**Cxxc5 CXXC-type zinc finger protein 5, Rattus norvegicus**

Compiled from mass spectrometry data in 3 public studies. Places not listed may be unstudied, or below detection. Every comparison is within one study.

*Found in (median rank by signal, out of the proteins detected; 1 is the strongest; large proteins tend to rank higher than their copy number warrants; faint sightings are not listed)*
  muscle — rank 800 of 1400 (1 study)
  cerebellum molecular layer — rank 2900 of 5100 (1 study)
  INS-1E cells — rank 6000 of 10000 (1 study)

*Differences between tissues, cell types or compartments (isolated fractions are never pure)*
  membrane fraction vs total lysate, in Rattus norvegicus INS-1E cells: 2.1× higher (n=3)